**Nlrx1 (NLR family member X1) in Rattus norvegicus**

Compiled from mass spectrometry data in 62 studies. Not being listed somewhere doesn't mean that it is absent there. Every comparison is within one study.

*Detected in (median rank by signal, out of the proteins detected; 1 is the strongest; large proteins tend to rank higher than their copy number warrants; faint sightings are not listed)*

right ventricle	rank 860 of 5300 (1 study)
left ventricle	rank 940 of 5400 (1 study)
NR8383 macrophages	rank 560 of 1300 (1 study)
left atrium	rank 1200 of 5600 (1 study)
right atrium	rank 1300 of 5700 (1 study)
lateral septum	rank 1100 of 3800 (1 study)
heart ventricle	rank 870 of 2100 (1 study)
spinal cord	rank 1500 of 6200 (3 studies, 1400 to 2300)
heart	rank 1200 of 4100 (10 studies, middle half 960 to 1400)
blood	rank 760 of 1400 (1 study)
prostate	rank 1300 of 3900 (1 study)
kidney	rank 1600 of 5100 (5 studies, 1300 to 2200)
NR8383 cells	rank 1400 of 3700 (2 studies, 440 to 2300)
cardiomyocytes	rank 1700 of 5500 (1 study)
kidney tubules	rank 1800 of 5900 (1 study)
cardiomyocyte-neuron co-culture	rank 1200 of 2500 (1 study)
heart left ventricle	rank 1500 of 3300 (4 studies, 530 to 1700)
glomerulus	rank 2100 of 6200 (1 study)
lung	rank 2400 of 7600 (2 studies, 2200 to 2500)
liver	rank 1600 of 3500 (10 studies, middle half 1200 to 1900)
skeletal muscle	rank 1600 of 3400 (1 study)
neurointermediate lobe of pituitary	rank 2400 of 7400 (2 studies, 1500 to 3400)
frontal cortex	rank 2200 of 5800 (2 studies, 1700 to 2700)
bone marrow mesenchymal stromal cells	rank 2600 of 7300 (1 study)
trigeminal ganglion	rank 2200 of 4800 (1 study)
cultured neuronal cells	rank 2600 of 6300 (1 study)
brain	rank 2800 of 6100 (2 studies, 1600 to 3900)
nucleus accumbens	rank 2700 of 5900 (2 studies, 2400 to 3000)
submandibular gland	rank 2400 of 4700 (1 study)
hippocampus	rank 2700 of 5600 (5 studies, 1900 to 3200)
R28 cells	rank 2400 of 4200 (1 study)
INS-1E cells	rank 3800 of 10000 (1 study)
neocortex	rank 2200 of 3300 (1 study)
atrial cardiomyocytes	rank 2600 of 4400 (1 study)

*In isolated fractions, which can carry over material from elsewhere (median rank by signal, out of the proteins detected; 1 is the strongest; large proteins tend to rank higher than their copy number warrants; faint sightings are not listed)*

L6 myoblasts, membranes	rank 730 of 6200 (1 study)
right ventricle, mitochondria	rank 540 of 2500 (1 study)
frontal cortex, synaptosomes	rank 1300 of 6700 (1 study)
INS-1E cells, membranes	rank 1900 of 9300 (1 study)
INS-1E cells, nucleus	rank 2000 of 9300 (1 study)

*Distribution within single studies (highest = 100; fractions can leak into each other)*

kidney 100, skeletal muscle 81, lung 48, testis 6
angiotumoroids 100, microvascular fragment spheroids 70, tumor cell spheroids 29
fractions of INS-1E cells: nucleus 100, membranes 85, whole 32, cytoplasm 10

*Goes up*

angiotumoroid (tumor cells plus microvascular fragments) vs tumor cell spheroid [angiotumoroids of primary rat breast tumor cells co-cultured with adipose-derived microvascular fragments in low-attachment culture vs spheroids of primary rat breast tumor cells grown in low-attachment culture]: 3-fold (n=4)
3 days of differentiation vs undifferentiated myoblasts [membrane-enriched fraction of rat L6 myoblast cell line differentiated into myotubes]: 1.4-fold (n=3)
7-day myotubes vs undifferentiated myoblasts [membrane-enriched fraction of rat L6 myoblast cell line differentiated into myotubes]: 1.4-fold (n=3)

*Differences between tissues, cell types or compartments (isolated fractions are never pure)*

membrane fraction vs total lysate [Rattus norvegicus INS-1E cells]: 2.2-fold higher (n=3)
nucleus vs total lysate [Rattus norvegicus INS-1E cells]: 3-fold higher (n=3)
lung vs kidney [Rattus norvegicus]: 2.2-fold lower (n=4)
right atrium vs right ventricle [heart tissue of rats]: 1.9-fold lower (n=3)
testis vs kidney [Rattus norvegicus]: 14-fold lower (n=4)